# Mus musculus Nbr1 Next to BRCA1 gene 1 protein [P97432]

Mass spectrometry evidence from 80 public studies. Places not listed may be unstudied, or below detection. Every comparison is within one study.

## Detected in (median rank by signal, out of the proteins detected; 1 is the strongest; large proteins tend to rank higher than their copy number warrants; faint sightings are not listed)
- late 1-cell embryo; rank 1200 of 5200 (2 studies, 860 to 1400)
- MII oocytes; rank 1200 of 5200 (2 studies, 880 to 1500)
- mast cells; rank 1500 of 6600 (1 study)
- late 2-cell embryo; rank 1700 of 5200 (2 studies, 1400 to 2000)
- right ventricle; rank 1700 of 4900 (1 study)
- pulmonary artery smooth muscle cells; rank 1300 of 2200 (1 study)
- ML-1 cells; rank 2400 of 7000 (1 study)
- spleen; rank 2600 of 8100 (3 studies, 2600 to 4600)
- heart; rank 3300 of 6500 (2 studies, 2000 to 4500)
- MH22a cells; rank 3300 of 6300 (1 study)
- CD8+ T cells; rank 3900 of 7700 (1 study)
- embryonic stem cells; rank 3300 of 5600 (3 studies, 3200 to 4700)
- MEF cells; rank 3200 of 5100 (1 study)
- testis; rank 3800 of 7200 (4 studies, 3200 to 7300)
- B16-F10 cells; rank 3900 of 7400 (1 study)
- Hoxb8 progenitor cells; rank 3200 of 4800 (1 study)
- pancreatic cancer cells; rank 3900 of 7100 (1 study)
- muscle stem cells; rank 4000 of 6900 (1 study)
- hepatoma cells; rank 4500 of 8600 (1 study)
- cancer-associated fibroblasts; rank 3700 of 5500 (1 study)
- B16 cells; rank 3700 of 5600 (1 study)
- E0771 cells; rank 3900 of 6000 (1 study)
- NIH-3T3 cells; rank 4200 of 6200 (2 studies, 3700 to 4700)
- Hepa 1-6 cells; rank 4800 of 7800 (1 study)
- colon epithelial cells; rank 4500 of 6800 (1 study)
- anterior presomitic mesoderm; rank 4900 of 7800 (1 study)
- posterior presomitic mesoderm; rank 5000 of 7800 (1 study)
- liver; rank 4900 of 7400 (9 studies, middle half 4400 to 5200)
- cortical neurons; rank 5300 of 8600 (1 study)
- lung; rank 5500 of 9100 (2 studies, 4500 to 6500)
- embryonic fibroblasts; rank 5300 of 8200 (3 studies, 2300 to 5400)
- glomeruli; rank 5800 of 9700 (1 study)
- ovary; rank 5400 of 7900 (1 study)
- somites; rank 5400 of 7800 (1 study)
- kidney; rank 5900 of 9400 (2 studies, 4800 to 7000)
- striatum; rank 5800 of 8800 (1 study)
- brain; rank 6300 of 9900 (1 study)

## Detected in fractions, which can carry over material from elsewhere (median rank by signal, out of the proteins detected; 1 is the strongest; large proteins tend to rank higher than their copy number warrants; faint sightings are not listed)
- B16-F10 cells, extracellular vesicles; rank 360 of 1400 (2 studies, 300 to 430)

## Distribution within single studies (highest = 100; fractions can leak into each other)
- MII oocytes 100, late 1-cell embryo 95, late 2-cell embryo 55, 4-cell embryo 45, down to blastocyst 32

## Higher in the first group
- TLR9 ligand added vs none, in wild-type B cells stimulated with anti-IgM and anti-CD40 [splenic CD23+ B cells from mice, purified and stimulated in vitro]: 2.4-fold (n=4)
- TLR9 ligand added vs none, in Rock1 knockout B cells stimulated with anti-IgM and anti-CD40 [splenic CD23+ B cells from mice, purified and stimulated in vitro]: 2-fold (n=4)
- anti-IgM + anti-CD40 + IL-4 (40 h) vs naive [B cells purified from lymph nodes of adult C57BL/6 mice]: quantified only in IgM + CD40 + IL-4 (n=3)
- mTOR inhibitor (5 days) vs normal E4.5 [single pre-implantation mouse embryos]: 2.2-fold (n=4)
- methyl beta-cyclodextrin (24 h) vs vehicle [membrane fraction of bone marrow cells from INR leukemic mice cultured ex vivo]: 1.8-fold (n=3)
- CD3/CD28 activation for 48 h vs non-stimulated, empty vector [primary CD4+ T cells from mice transduced with an empty vector]: 2-fold (n=4)
- CD3/CD28 stimulation for 48 h vs not stimulated, Foxk1 knockout [CD8+ T cells from wild-type mice]: 2.5-fold (n=4)
- 6-AN/Cys@ZIF-8 (24 h) vs untreated [mouse Hepa1-6 hepatoma cells]: 3.1-fold (n=4)
- LPS (24 h) vs untreated, in wild type cells [immortalized adult-derived mouse microglial (IMG) cells]: 2.2-fold (n=3)
- LPS (24 h) vs untreated, in Kdm5b knockout cells [immortalized adult-derived mouse microglial (IMG) cells]: 1.8-fold (n=3)
- Mycobacterium tuberculosis infection (MOI 5, 24 h) vs uninfected [J774.2 mouse macrophage cells]: 2.4-fold (n=3)
- hepatocyte-specific Atg7 knockout vs control [cytoplasmic fraction of livers from 3-month-old C57BL/6 mice]: 12-fold
- hepatocyte Atg7 knockout with p62 S351A vs control [cytoplasmic fraction of livers from 3-month-old C57BL/6 mice]: 7.5-fold
- hepatocyte Atg7 knockout with p62 T352A vs control [cytoplasmic fraction of livers from 3-month-old C57BL/6 mice]: 4.2-fold
- LPS (100 ng/ml, 24 h) vs untrained [macrophages differentiated in culture from mouse Hoxb8 progenitors with M-CSF]: 1.6-fold (n=4)
- osmotic stress (sucrose 450 mosm/L, 24 h) vs control medium, both mock transfected [mouse embryonic fibroblast (MEF) cells]: 6.2-fold (n=5)
- osmotic stress (sucrose 450 mosm/L, 24 h) vs control medium, both Bpgm knockdown [mouse embryonic fibroblast (MEF) cells]: 4.7-fold (n=5)
- bafilomycin A1 vs mock [MutuDC dendritic cell line from mouse]: 1.8-fold (n=3)
- postnatal day 15 vs day 10 [oocytes isolated from mouse ovaries]: 2.1-fold (n=6)
- beta-cell Vps41 knockout vs floxed control [pancreatic islets of female mice]: 20-fold (n=3)
- LPS vs untreated, in ROSA control knockout cells [RAW264.7-Dox-Cas9 mouse macrophage cells with Cas9 induced by doxycycline]: 1.6-fold (n=3)

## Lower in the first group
- FOXO inhibitor vs none, both under mTOR inhibitor for 5 days [single pre-implantation mouse embryos]: 2.1-fold (n=4)
- 4 weeks vs 1 week of age [brain of C57BL/6J mice]: 2.1-fold (n=9)
- oxaliplatin (50 uM, 48 h) vs vehicle [cultured dorsal root ganglion explants of adult wild-type mice]: 1.5-fold (n=4)
- oxaliplatin (25 uM, 48 h) vs vehicle [cultured dorsal root ganglion explants of adult wild-type mice]: 1.7-fold (n=4)
- 200 nM halofuginone (5 h) vs untreated, in eIF2α S/S cells [mouse embryonic fibroblasts with wild-type eIF2α (S/S)]: 1.4-fold (n=2)
- liver-specific Uox knockout vs control [kidney of mice with hepatocyte-specific Uox deletion and control mice]: 2-fold (n=6)
- late 2-cell embryo vs late 1-cell embryo [mouse oocytes and preimplantation embryos]: 1.7-fold (n=3)
- NPLC0393 vs no NPLC0393, both with CCl4 [liver of male C57BL/6 mice]: 1.4-fold (n=3)
- p62 T352A knock-in vs p62 wild type, both with hepatocyte Atg7 knockout [cytoplasmic fraction of livers from 3-month-old C57BL/6 mice]: 3-fold
- 32 °C vs 37 °C, both in 350 mOsm/l medium [quiescent primary lung fibroblasts from mice, grown to confluence in culture]: 1.7-fold (n=2)
- 4F mini-oocytes (day 21) vs in vivo fully grown oocytes [oocyte-like cells (mini-oocytes) induced in culture from mouse embryonic stem cells vs fully grown oocytes collected from ovaries of mice]: 2.3-fold (n=3)
- WNK1 inhibitor Compound 12 (3 h) vs DMSO [Wnk1 fl/- MLL-AF9 mouse leukaemia cells grown in culture]: 1.3-fold (n=4)
- 24 h 2D culture of primary hepatocytes vs whole liver [primary hepatocytes isolated from liver of adult male C57BL/6NTac mice and 2D-cultured vs liver of adult male C57BL/6NTac mice]: 1.6-fold (n=8)
- NHWD870 (4 mg/kg, 3 weeks) vs untreated [testis of six-week-old male C57 mice]: 1.4-fold (n=3)

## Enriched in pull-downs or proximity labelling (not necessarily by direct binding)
- LysoTag lysosome IP vs mock IP, wild-type VPS35 [anti-HA pull-downs from immortalized mouse embryonic fibroblasts]: 15-fold (n=6)
- LysoTag lysosome IP vs mock IP, VPS35 D620N [anti-HA pull-downs from immortalized mouse embryonic fibroblasts]: 13-fold (n=6)
- LysoTag lysosome IP vs mock IP [anti-HA pull-downs from homozygous VPS35 D620N knock-in mouse embryonic fibroblasts]: 6-fold (n=6)
- with biotin-phenol vs without biotin-phenol, wild-type TBK1 [streptavidin pull-downs of protease-protected autophagosome content from APEX2-LC3B-expressing mouse embryonic fibroblasts]: quantified only in wild type (n=4, technical repeats)
- FLAG-Eif4a2 PTC pull-down vs empty FLAG vector [anti-FLAG pull-downs from Eif4a2-knockout mouse embryonic stem cells]: quantified only in Eif4a2 PTC (n=3)
- anti-p62/SQSTM1 immunoprecipitation in PiZ mice vs in PiZ mice lacking p62/SQSTM1 [anti-p62/SQSTM1 immunoprecipitates from livers of male C57BL/6J mice]: quantified only in p62 IP PiZ (n=4)
- TMEM192-3xHA anti-HA LysoIP vs untagged background, cells expressing human APOE3 [anti-HA lysosome immunoprecipitates from mouse Neuro-2a neuroblastoma cells]: 11-fold (n=3)
- Avi-PLEKHS1 pull-down vs untagged control pull-down, Pten wild type [streptavidin pull-downs from prostate of mice]: 3.1-fold (n=2)

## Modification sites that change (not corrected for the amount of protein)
- S842 phosphorylation (P97432): human ULK1 re-expression vs vector control, both starved in HBSS [ULK1/ULK2 double knockout mouse embryonic fibroblasts]: 3-fold higher (n=5)
- Y115 phosphotyrosine (P97432): Fgfr2 lacking exon 18 vs full-length Fgfr2 [mouse NMuMG mammary epithelial cells stably expressing the indicated construct]: 2.3-fold lower (n=3)